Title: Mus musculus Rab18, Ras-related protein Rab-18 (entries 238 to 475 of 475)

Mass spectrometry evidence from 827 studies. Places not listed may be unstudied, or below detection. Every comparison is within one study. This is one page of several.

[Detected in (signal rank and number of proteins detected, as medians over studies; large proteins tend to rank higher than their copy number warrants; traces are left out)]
- spermatocytes | #1600 of 7000 (1 study)
- LM3 cells | #1500 of 5800 (1 study)
- heart | #1200 of 3700 (33 studies, middle half 1000 to 1300)
- sperm | #1300 of 4200 (3 studies, 710 to 1800)
- forearm bone | #1600 of 6400 (1 study)
- femur | #1600 of 6200 (1 study)
- Th17 cells | #1300 of 4600 (2 studies, 1300 to 1400)
- pulmonary artery smooth muscle cells | #930 of 2200 (1 study)
- lung adenocarcinoma cells | #1500 of 5500 (1 study)
- oocytes | #1200 of 3600 (5 studies, 390 to 1500)
- B16-F10 cells | #1700 of 7400 (1 study)
- muscle | #1200 of 3500 (2 studies, 800 to 1600)
- primary hepatocytes | #1400 of 4900 (2 studies, 1100 to 1700)
- fetal liver HSPCs | #1200 of 3800 (1 study)
- Pfa1 embryonic fibroblasts | #890 of 1900 (1 study)
- osteoclasts | #1200 of 3400 (1 study)
- hippocampal CA pyramidal cell layer | #1200 of 3800 (1 study)
- preCFU-E bone marrow progenitors | #1400 of 4400 (1 study)
- muscle-tendon junction | #1200 of 3400 (1 study)
- lens | #1100 of 3100 (2 studies, 1100 to 1200)
- blood progenitor cells | #1900 of 8300 (1 study)
- bone marrow neutrophils | #1300 of 4000 (3 studies, 740 to 1300)
- ventral mesencephalon | #810 of 1500 (1 study)
- lung tumor | #1500 of 5000 (2 studies, 920 to 2100)
- rod photoreceptors | #690 of 1100 (1 study)
- induced regulatory T cells | #1300 of 3800 (1 study)
- bone marrow pro/pre-B cells | #1400 of 4200 (1 study)
- activated CD4+ T cells | #1500 of 4600 (2 studies, 1400 to 1600)
- Hoxb8-derived neutrophils | #1300 of 3900 (1 study)
- bone marrow | #1400 of 4400 (4 studies, 1100 to 1700)
- intestinal crypts | #1300 of 3800 (2 studies, 450 to 2200)
- preMegE bone marrow progenitors | #1400 of 4200 (1 study)
- pelvis | #1700 of 6100 (1 study)
- heart left ventricle | #1300 of 3500 (4 studies, 1200 to 1500)
- heart infarct border zone | #1200 of 2900 (1 study)
- proximal colon | #1700 of 5900 (1 study)
- colon (Mus musculus with Citrobacter rodentium) | #1500 of 4700 (1 study)
- circle of Willis | #1400 of 4000 (1 study)
- lung tumor-derived cells | #930 of 1800 (1 study)
- cortical neurons (Mus musculus with West Nile virus) | #1500 of 4800 (1 study)
- liver endothelial cells | #1400 of 4100 (1 study)
- retinal progenitor cells | #1500 of 4700 (1 study)
- caudate putamen | #850 of 1500 (1 study)
- synovial fluid cells | #1300 of 3100 (1 study)
- hippocampal slice culture | #950 of 1800 (1 study)
- Ba/F3 cells | #1600 of 4900 (3 studies, 1400 to 2700)
- aortic arch | #1000 of 1900 (2 studies, 800 to 1200)
- blood plasma | #1100 of 2400 (1 study)
- olfactory bulb | #1400 of 3600 (3 studies, 700 to 1800)
- CD4+ T cells | #1900 of 7100 (7 studies, 810 to 2500)
- NSC-34 cells | #1900 of 6300 (1 study)
- cecum | #1500 of 4200 (1 study)
- lacrimal gland | #910 of 1500 (1 study)
- kidney cortex | #990 of 1700 (1 study)
- N9 microglia | #1900 of 6300 (1 study)
- dentate gyrus granule cell layer | #1500 of 3700 (1 study)
- triceps brachii muscle | #1100 of 2000 (1 study)
- reticulocytes | #1100 of 2000 (1 study)
- suprachiasmatic nucleus | #940 of 1500 (1 study)
- gastruloids | #1700 of 5000 (1 study)
- ileum | #1900 of 6100 (1 study)
- immortalized macrophages | #1400 of 3400 (2 studies, 1100 to 1800)
- reprogrammed hepatocytes | #1500 of 3800 (1 study)
- medial prefrontal cortex | #1200 of 2400 (1 study)
- distal colon | #1900 of 6000 (1 study)
- lineage-negative bone marrow cells | #1600 of 4000 (1 study)
- Hoxb8 progenitor cells | #1700 of 4800 (1 study)
- bone marrow inflammatory monocytes | #2000 of 6700 (1 study)
- colon absorptive progenitor cells | #1000 of 1600 (1 study)
- CGR8 cells | #2000 of 6000 (1 study)
- bone marrow monocytes | #1700 of 4100 (1 study)
- medial forebrain bundle | #1000 of 1500 (1 study)
- activated T cells | #1300 of 2300 (1 study)
- Th2 cells | #2300 of 7200 (2 studies, 1400 to 3200)
- colonic mucus | #1100 of 1500 (1 study)
- lymph node T cells | #2300 of 7000 (1 study)
- motor cortex | #1300 of 2100 (1 study)
- pre-B cells | #1600 of 3000 (2 studies, 1400 to 1700)
- cerebrospinal fluid | #1200 of 1900 (2 studies, 1200 to 1300)
- kidney medullary cells | #1900 of 4200 (1 study)
- T-cell blasts | #1900 of 4100 (1 study)
- RIL-175 cells | #1300 of 1900 (1 study)
- RAW264.7 cells (Mus musculus with Streptococcus suis) | #1600 of 2800 (1 study)
- renal proximal tubule cells | #1400 of 2000 (1 study)
- iKras PDAC cells | #2200 of 5100 (1 study)
- activated splenocytes | #2200 of 5000 (1 study)
- E0771 cells | #2600 of 6000 (1 study)
- oocytes and preimplantation embryos | #1700 of 2600 (1 study)
- MH22a cells | #2700 of 6300 (1 study)
- AML cells | #2600 of 5600 (1 study)
- immortalized bone marrow-derived macrophages | #2700 of 5100 (3 studies, 1200 to 3400)

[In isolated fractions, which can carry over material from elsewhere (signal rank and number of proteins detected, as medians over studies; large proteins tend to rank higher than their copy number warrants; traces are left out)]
- small intestinal epithelial cells, membranes | #150 of 6400 (1 study)
- mesothelial cells, membranes | #220 of 6000 (1 study)
- brain microvessels, microvascular fragments | #300 of 9100 (1 study)
- E0771 LM2 cells, plasma membrane | #230 of 3300 (1 study)
- hepatic stellate cells, membranes | #270 of 3900 (1 study)
- bone marrow, membranes | #440 of 8500 (1 study)
- GT1-7 cells, mitochondria | #280 of 3400 (1 study)
- brain, myelin | #200 of 1000 (1 study)
- GT1-7 cells, light organelle pellet | #360 of 3500 (1 study)
- embryonic fibroblasts, membranes | #380 of 3700 (1 study)
- prefrontal cortex, synaptic membranes | #360 of 3100 (1 study)
- MH-S cells, extracellular vesicles | #440 of 4300 (1 study)
- cortical neuron soma, soma | #510 of 5800 (1 study)
- splenic dendritic cells, intracellular compartment | #270 of 1500 (1 study)
- splenic dendritic cells, plasma membrane | #260 of 1400 (1 study)
- hippocampus, synaptosomes | #480 of 4800 (5 studies, 360 to 1100)
- cortical neuron neurites, neurites | #490 of 4500 (1 study)
- retina, membranes | #480 of 4200 (1 study)
- hippocampus, synaptic membranes | #400 of 2900 (1 study)
- hippocampus, autophagic vesicles | #320 of 1800 (1 study)
- RAW264.7 cells, phagosomes | #400 of 2800 (1 study)
- C2C12 cells, cytoplasm | #690 of 6900 (1 study)
- cerebellum, synaptic membranes | #460 of 3000 (1 study)
- bone marrow-derived macrophages, phagosomes | #400 of 2100 (1 study)
- gastrocnemius muscle, soluble fraction | #580 of 4300 (1 study)
- dermal microvascular endothelial cells, extracellular vesicles | #520 of 3300 (1 study)
- skeletal muscle, soluble fraction | #510 of 3100 (1 study)
- striatum, synaptosomes | #820 of 7800 (1 study)
- striatum, synaptic membranes | #500 of 2700 (2 studies, 410 to 580)
- brain and spinal cord, myelin | #660 of 4400 (1 study)
- liver, mitochondria | #530 of 2700 (1 study)
- neocortex, polysomes | #460 of 2000 (1 study)
- kidney, integral membranes | #450 of 1700 (1 study)
- tail tendon, soluble fraction | #540 of 2600 (1 study)
- frontal cortex, synaptosomes | #600 of 3000 (1 study)
- brown adipocytes, mitochondria | #620 of 3200 (1 study)
- hippocampus, P2 membrane fraction | #610 of 2900 (1 study)
- cerebral cortex, synaptosomes | #930 of 6400 (2 studies, 670 to 1200)
- brown adipose tissue, mitochondria | #630 of 2900 (2 studies, 420 to 840)
- kidney, extracted fraction | #570 of 2300 (1 study)
- heart, membranes | #770 of 3800 (2 studies, 670 to 880)
- heart, mitochondria | #700 of 3000 (1 study)
- J774 macrophages, light membranes | #720 of 3100 (1 study)
- liver, cytoplasm | #1100 of 6600 (1 study)
- forebrain, integral membranes | #580 of 1900 (1 study)
- retina photoreceptor segments, photoreceptor segments | #740 of 3000 (1 study)
- brain, mitochondria | #700 of 2400 (3 studies, 510 to 890)
- brain, membranes | #920 of 4000 (2 studies, 580 to 1300)
- inferior colliculus, synaptosome-enriched P2 fraction | #1000 of 4700 (1 study)
- primary myoblasts, cytoplasm | #910 of 3800 (1 study)
- small intestinal epithelial cells, cytosol | #1000 of 4900 (1 study)
- T-cell blasts, exosomes | #900 of 3500 (1 study)
- liver, membranes | #910 of 3500 (1 study)
- brain, extracellular vesicles | #960 of 3700 (1 study)
- synaptosomes | #860 of 3000 (1 study)
- stem cells, chromatin | #1000 of 4300 (1 study)
- cerebral cortex, cytosol | #1400 of 8200 (1 study)
- C2C12 cells, nucleus | #1200 of 5800 (1 study)
- liver, post-nuclear supernatant | #1000 of 3800 (1 study)
- hippocampus, cytosol | #1500 of 7800 (1 study)
- brain, synaptoneurosomes | #1100 of 4300 (1 study)
- cerebral cortex, synaptoneurosomes | #1700 of 8600 (1 study)
- pancreas, soluble fraction | #1200 of 4000 (1 study)
- pluripotent stem cells, chromatin | #1400 of 5600 (1 study)
- gonadal white adipocytes, culture medium | #1900 of 6900 (1 study)
- bone marrow, cytoplasm | #2000 of 7300 (1 study)

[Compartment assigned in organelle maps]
- endoplasmic reticulum-golgi intermediate compartment and cis-golgi | cortical neurons

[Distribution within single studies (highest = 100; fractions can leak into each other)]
- skeletal muscle 100, lung 37, telencephalon 29, kidney 26, down to liver 19
- kidney 100, spleen 54, thymus 46, lung 42
- gonadal adipose tissue 100, brain 94, lung 93, subcutaneous white adipose tissue 92, down to skeletal muscle 35
- fractions of 4T1 cells: large extracellular vesicles 100, 2800 g pellet 82, small extracellular vesicles 53, blebbisomes 41, down to motile vesicles 16

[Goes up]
- high-fat diet vs regular chow diet, 6 months, in aorta of Ldlr-deficient mice: 1.7x (n=4)
- mTOR inhibitor (5 days) vs normal E4.5, in single pre-implantation mouse embryos: 1.6x (n=4)
- LPS (48 h) vs untreated, wild type, in bone marrow-derived macrophages from mice: 1.7x (n=3)
- cold (6 °C) for 7 days vs thermoneutrality (30 °C), in crude mitochondrial fraction from brown adipose tissue of adult mice: 1.7x (n=3)
- CD3/CD28 activation for 24 h vs non-stimulated, empty vector, in primary CD4+ T cells from mice transduced with an empty vector: 1.7x (n=4)
- CD3/CD28 activation for 48 h vs non-stimulated, empty vector, in primary CD4+ T cells from mice transduced with an empty vector: 1.8x (n=4)
- wild-type C. rodentium-attached cells (6 dpi) vs uninfected, in EpCAM+ colonic epithelial cells sorted from distal colon of C57BL/6 mice: 1.4x (n=3)
- CRM12 C. rodentium-attached cells (6 dpi) vs uninfected, in EpCAM+ colonic epithelial cells sorted from distal colon of C57BL/6 mice: 1.5x (n=3)
- CYLD-deficient vs wild-type, day 3 of reprogramming, in mouse embryonic fibroblasts and early iPSC colonies during reprogramming with Yamanaka factors: 1.8x (n=3)
- 2i + LIF medium vs serum + LIF medium, in 46C mouse embryonic stem cells: 1.5x (n=2)
- Ssbp1 knockout vs control, in ultrapure mitochondria isolated from hearts of 17-week-old mice: 1.5x (n=5)
- day 4 neutrophils vs day 0 progenitors, control cells, in neutrophils differentiated from mouse Hoxb8 cells for 4 days vs mouse Hoxb8 cell-derived progenitors, before differentiation: 1.6x (n=3)
- Pam3CSK4 (100 ng/mL, 6 h) vs untreated, in immortalized bone-marrow-derived macrophages from mice: 2.1x (n=3)
- high-fat diet-induced obesity vs chow-fed control, in inguinal white adipose tissue of adult male C57BL/6J mice: 1.6x (n=5)
- DEN-induced tumor vs nontumor tissue of DEN-treated mice, in mitochondria isolated from liver of adult C3H/HeJ mice: 1.6x (n=9)
- hepatocyte-specific Atg7 knockout vs control, in cytoplasmic fraction of livers from 3-month-old C57BL/6 mice: 1.8x
- hepatocyte Atg7 knockout with p62 S351A vs control, in cytoplasmic fraction of livers from 3-month-old C57BL/6 mice: 1.6x
- high-fat diet vs normal chow diet, in liver of mice: 1.5x (n=8)
- valinomycin vs vehicle, in mouse NIH-3T3 fibroblasts: 2.5x (n=3)
- postnatal day 5 vs day 2, in oocytes isolated from mouse ovaries: 1.5x (n=6)
- beta-cell Vps41 knockout vs floxed control, in pancreatic islets of female mice: 1.5x (n=3)
- beta-cell Atg7 knockout vs littermate control, in islets of Langerhans from young adult mice: 1.7x (n=3)
- 24 h 2D culture of primary hepatocytes vs whole liver, in primary hepatocytes isolated from liver of adult male C57BL/6NTac mice and 2D-cultured vs liver of adult male C57BL/6NTac mice: 3.3x (n=8)
- ERK inhibitor (24 h) vs DMSO, in primary myoblasts isolated from mouse gastrocnemius muscle and expanded in culture: 1.6x (n=3)
- IFN-γ activation vs resting, in phagosomes isolated from RAW264.7 mouse macrophages: 2.1x (n=3)
- zygotene vs leptotene spermatocytes, in sorted male germ cells from mouse testis: 2.2x (n=3)
- early pachytene vs zygotene spermatocytes, in sorted male germ cells from mouse testis: 2.1x (n=3)
- cold (5 °C) vs thermoneutral (30 °C), 3 weeks, in subcutaneous white adipose tissue of male C57BL/6J mice: 1.6x (n=5)
- hypoxia vs normoxia, wild type, in murine T cells: 1.5x (n=4)

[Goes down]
- anti-IgM + IL-4 (40 h) vs naive, in B cells purified from lymph nodes of adult C57BL/6 mice: 1.7x (n=3)
- blastocyst vs full-grown oocyte, in blastocysts from C57BL/6J female x PWK/PhJ male mice, cultured in vitro from 8-cell embryos vs full-grown oocytes of C57BL/6J female mice: 4.7x (n=2)
- L-carnitine vs none, both under mTOR inhibitor for 5 days, in single pre-implantation mouse embryos: 1.8x (n=4)
- day 3 vs day 0 of reprogramming, wild-type, in mouse embryonic fibroblasts and early iPSC colonies during reprogramming with Yamanaka factors: 1.8x (n=3)
- 24 h of epiblast-like cell induction vs untreated, in mouse embryonic stem cells (E14TG2a) differentiated towards epiblast-like cells: 1.6x (n=4)
- 48 h of epiblast-like cell induction vs untreated, in mouse embryonic stem cells (E14TG2a) differentiated towards epiblast-like cells: 1.6x (n=4)
- epiblast-like stem cells (72 h) vs 2iL ground state, in mouse E14Tg2a embryonic stem cells: 1.9x (n=3)
- 2iL to serum/LIF for 1 day vs 2iL, in mouse E14Tg2a embryonic stem cells: 1.5x (n=3)
- 2iL to serum/LIF for 3 days vs 2iL, in mouse E14Tg2a embryonic stem cells: 1.7x (n=3)
- epiblast-like cells (48 h differentiation) vs naive embryonic stem cells, both wild type, in epiblast-like cells differentiated for 48 h from mouse J1 embryonic stem cells vs naive mouse J1 embryonic stem cells cultured in 2i/LIF: 1.9x (n=3)
- 48 h vs 0 h, in mouse embryonic stem cell-derived gastruloids: 1.5x (n=3)
- heterozygous Chchd10 mutant knock-in vs wild type, in heart tissue of mice: 1.4x (n=4)
- Rbm20 P635L knock-in vs wild type, in NP-40 soluble fraction of left ventricles of 14-17 week old mice: 1.4x (n=6)
- Rbm20 R636Q knock-in vs wild type, in NP-40 soluble fraction of left ventricles of 14-17 week old mice: 1.5x (n=6)
- unilateral ureteral obstruction vs sham operation, in kidney of adult mice: 1.5x (n=5)
- lean-mouse adipocyte EVs (SEC) vs vehicle, in SILAC heavy-labelled mouse MIN6 insulinoma cells: 1.5x (n=4)
- 4F mini-oocytes (day 21) vs in vivo fully grown oocytes, in oocyte-like cells (mini-oocytes) induced in culture from mouse embryonic stem cells vs fully grown oocytes collected from ovaries of mice: 1.7x (n=3)
- postnatal day 15 vs day 10, in oocytes isolated from mouse ovaries: 2x (n=6)
- smooth muscle-specific LRP1 knockout vs wild type, in superior mesenteric artery of 14-week-old mice: 1.8x (n=4)

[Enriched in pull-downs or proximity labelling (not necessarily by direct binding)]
- FZD4-BioID pull-down vs GFP-BioID pull-down, in streptavidin pull-downs of V5-FZD4-BioID from mouse bEnd.3 brain endothelial cells vs streptavidin pull-downs of GFP-BioID from mouse bEnd.3 brain endothelial cells: 3.1x (n=2)
- Twinkle-APEX2 vs empty vector, in APEX2 proximity-labelling streptavidin pull-downs from mouse C2C12 myoblasts: quantified only in Twinkle-APEX2 (n=3)
- Twinkle-K320E-APEX2 vs empty vector, in APEX2 proximity-labelling streptavidin pull-downs from mouse C2C12 myoblasts: quantified only in K320E-APEX2 (n=3)
- FAM134B1/FAM134B2 complex pull-down vs uninduced control, in BiCAP GFP-trap pull-downs of FAM134B1-Venus fragment complexes from C2C12 myotubes: 3.9x (n=4)
- HDAC1-FLAG pull-down vs control pull-down, in anti-FLAG pull-downs from mouse embryonic fibroblasts: 8.3x (n=4)

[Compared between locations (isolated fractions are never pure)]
- MoVes vs small EVs, in extracellular vesicles from mouse 4T1 breast cancer cells: 3x lower (n=3)
- MoVes vs large EVs, in extracellular vesicles from mouse 4T1 breast cancer cells: 7.2x lower (n=3)
- pericentric heterochromatin vs whole nuclei, brain, in Mus musculus brain: quantified only in brain nuclei (n=3)
- brain capillary fraction vs whole brain lysate, in Mus musculus: 1.7x lower (n=4)
- secretory progenitors and deep crypt secretory cells vs stem cells, in Mus musculus: 1.7x higher (n=3)
- heart vs skeletal muscle, in Mus musculus: 3.6x lower (n=4)
- pericentric heterochromatin vs whole nuclei, liver, in Mus musculus liver: quantified only in liver nuclei (n=3)
- lung vs kidney, in Mus musculus: 2.8x lower (n=3)
- lung vs liver, in Mus musculus membranes: 1.5x higher (n=3)
- lung vs liver, ZT7, in Mus musculus nuclear extract: 2.5x higher (n=3)
- outer nuclear layer vs photoreceptor segments, in control mice, in Mus musculus: 1.7x lower (n=6)
- type IIb vs type I fibers, in myosin-heavy-chain-immunolabeled, laser-microdissected skeletal muscle fibers from soleus and tibialis anterior of wild-type mice: 2.8x lower (n=15)
- type IIx vs type I fibers, in myosin-heavy-chain-immunolabeled, laser-microdissected skeletal muscle fibers from soleus and tibialis anterior of wild-type mice: 1.9x lower (n=13)
- exosomes vs parental cell lysate, in Mus musculus T-cell blasts: 2.5x higher (n=3)
- TIS vs parental cell lysate, in Mus musculus T-cell blasts: 3.6x higher (n=3)
- exosomes vs parental cell lysate, in Mus musculus T-cell blasts: 5.4x higher (n=3)
- telencephalon vs cerebellum, in Mus musculus: 1.3x higher (n=4)
- tendon vs muscle-tendon junction, in soleus muscle of mice, dissected into parts: 2.2x higher (n=4)

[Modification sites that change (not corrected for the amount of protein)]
- S144 phosphorylation (P35293): long-acting glucagon analogue vs vehicle, chow diet, in liver of mice: 1.7x higher (n=4)
- S178 phosphorylation (P35293): human ULK1 re-expression vs vector control, both starved in HBSS, in ULK1/ULK2 double knockout mouse embryonic fibroblasts: 6.9x higher (n=5)
- S188 phosphorylation (P35293): human ULK1 re-expression vs vector control, both starved in HBSS, in ULK1/ULK2 double knockout mouse embryonic fibroblasts: 20x higher (n=5)
- S193 phosphorylation (P35293): TrkC D240A;D242A knock-in vs wild type, in cortex of 4-6 week-old mice: 1.4x lower (n=4)
- S193 phosphorylation (P35293): pilocarpine-induced status epilepticus vs mock treatment, both 4 h after, diazepam given to both, in hippocampus of adult male C57BL/6N mice: 1.5x higher (n=4)